Saccharomyces cerevisiae RPS20 Small ribosomal subunit protein uS10

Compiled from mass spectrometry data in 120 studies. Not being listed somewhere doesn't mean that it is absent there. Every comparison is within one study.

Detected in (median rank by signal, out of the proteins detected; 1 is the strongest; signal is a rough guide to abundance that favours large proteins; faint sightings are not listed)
- cultured cells — rank 97 of 2600 (99 studies, middle half 59 to 150)
- meiotic cells — rank 120 of 2600 (1 study)
- colonies — rank 220 of 2500 (1 study)
- yeast bread (Triticum aestivum with Saccharomyces cerevisiae) — rank 290 of 1400 (1 study)

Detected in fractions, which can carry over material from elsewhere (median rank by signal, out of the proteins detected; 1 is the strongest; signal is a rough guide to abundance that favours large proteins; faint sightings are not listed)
- cultured cells, polysome fraction F3 — rank 6 of 840 (1 study)
- cultured cells, polysome fraction F4 — rank 7 of 810 (1 study)
- cultured cells, heavy polysome fraction F5 — rank 7 of 680 (1 study)
- cultured cells, polysome fraction F2 (disomes) — rank 12 of 920 (1 study)
- cultured cells, monosome fraction F1 — rank 16 of 1000 (1 study)
- cultured cells, 78,000 g pellet — rank 29 of 2800 (1 study)
- cultured cells, 24,000 g pellet — rank 47 of 3400 (1 study)
- cultured cells, 12,000 g pellet — rank 57 of 3600 (1 study)
- cultured cells, insoluble fraction — rank 57 of 3000 (2 studies, 48 to 66)
- cultured cells, cytosol — rank 56 of 2600 (1 study)
- cultured cells, crude membranes — rank 69 of 3500 (1 study)
- cultured cells, 1,000 g pellet — rank 76 of 3900 (1 study)
- cultured cells, 6,000 g pellet — rank 81 of 4000 (1 study)
- cultured cells, size-exclusion fraction 6 (high molecular weight) — rank 32 of 580 (1 study)
- cultured cells, size-exclusion fraction 5 (high molecular weight) — rank 33 of 610 (1 study)
- cultured cells, 3,000 g pellet — rank 88 of 3900 (1 study)
- cultured cells, ribosomes — rank 73 of 1900 (1 study)
- cultured cells, soluble fraction — rank 91 of 2200 (4 studies, 53 to 740)
- cultured cells, pellet fraction (high molecular weight complexes) — rank 75 of 830 (1 study)
- cultured cells, mitochondria — rank 160 of 2900 (4 studies, 100 to 400)
- cultured cells, chromatin — rank 200 of 4300 (2 studies, 52 to 350)
- cultured cells, vacuoles — rank 270 of 1600 (4 studies, 180 to 320)
- cultured cells, nucleus — rank 430 of 3400 (2 studies, 52 to 800)
- cultured cells, carbonate-washed membranes — rank 500 of 2900 (1 study)

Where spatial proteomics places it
- ribosome — yeast cells

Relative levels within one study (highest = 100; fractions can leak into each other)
- fractions of cultured cells: crude membranes 100, whole 60, carbonate-washed membranes 29, ER membranes, Rtn1 immunoisolation 21
- fractions of cultured cells: 100 kDa filter retentate 100, 50 kDa filter retentate 1, 30 kDa filter retentate 1
- fractions of cultured cells: 78,000 g pellet 100, 24,000 g pellet 36, cytosol 30, 12,000 g pellet 20, down to 6,000 g pellet 13

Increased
- Saccharomyces cerevisiae chemostat cultures at dilution rate 0.2 per hour; nitrogen limitation (C/N 50) vs carbon limitation: 2.9× (n=2)
- Saccharomyces cerevisiae chemostat cultures at dilution rate 0.2 per hour; nitrogen limitation (C/N 115) vs carbon limitation: 3.7× (n=2)
- chromatin fraction of alpha-factor G1-arrested Saccharomyces cerevisiae cells; Zeocin vs untreated, in wild-type cells: 1.3× (n=3)
- sucrose gradient fractions of formaldehyde-crosslinked cytoplasmic extracts from Saccharomyces cerevisiae BY4741 cells; 0.45 mM H2O2 (15 min) vs untreated, monosome fraction: 4.3× (n=4)
- sucrose gradient fractions of formaldehyde-crosslinked cytoplasmic extracts from Saccharomyces cerevisiae BY4741 cells; 10 mM 3-AT (15 min) vs untreated, monosome fraction: 5.2× (n=4)
- Saccharomyces cerevisiae cells; 2 h recovery vs YPE growth, wild type: 1.6× (n=3)

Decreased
- wild-type Saccharomyces cerevisiae cells grown in SCD medium; tunicamycin (4 h) vs untreated: 1.8× (n=4)
- soluble fraction of Saccharomyces cerevisiae cultures; 37 °C for 30 min then recovery at 25 °C vs 25 °C: 3.2× (n=3)
- soluble fraction of Saccharomyces cerevisiae cultures; 42 °C for 30 min then recovery at 25 °C vs 25 °C: 2.7× (n=3)
- Saccharomyces cerevisiae cells; 42 °C for 60 min vs 25 °C, Hsf1-depleted Msn2/4-deleted cells: 1.6× (n=3)
- Saccharomyces cerevisiae cells; Hsf1 depletion with Msn2/Msn4 deletion vs wild type, at 37 °C for 60 min: 1.9× (n=3)
- whole-cell homogenate of Saccharomyces cerevisiae (strain SSY122) cells grown in SCD medium; 8 mM DTT (2 h) vs untreated: 2.1× (n=3)
- whole-cell homogenate of Saccharomyces cerevisiae (strain SSY122) cells grown in SCD medium; 2 ug/ml tunicamycin (3 h) vs untreated: 1.6× (n=3)
- Saccharomyces cerevisiae cells; ethanol vs glucose as carbon source, wild type: 1.8× (n=4)

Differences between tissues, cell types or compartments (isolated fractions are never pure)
- Saccharomyces cerevisiae cells expressing Elo3 bait grown in SCD complete medium; Elo3-isolated ER membranes vs whole cell lysate: 3.5× lower (n=3)
- Saccharomyces cerevisiae cells expressing Rtn1 bait grown in SCD complete medium; Rtn1-isolated ER membranes vs whole cell lysate: 2.8× lower (n=3)

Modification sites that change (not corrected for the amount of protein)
- S38 phosphorylation (P38701): Saccharomyces cerevisiae wild-type cells grown in synthetic dextrose complete medium; nitrogen starvation vs exponential growth, wild type: 1.6× higher (n=6)
- S39 phosphorylation (P38701): Saccharomyces cerevisiae wild-type cells grown in synthetic dextrose complete medium; nitrogen starvation vs exponential growth, wild type: 1.6× higher (n=6)
- S66 phosphorylation (P38701): Saccharomyces cerevisiae wild-type cells grown in synthetic dextrose complete medium; nitrogen starvation vs exponential growth, wild type: 1.7× higher (n=6)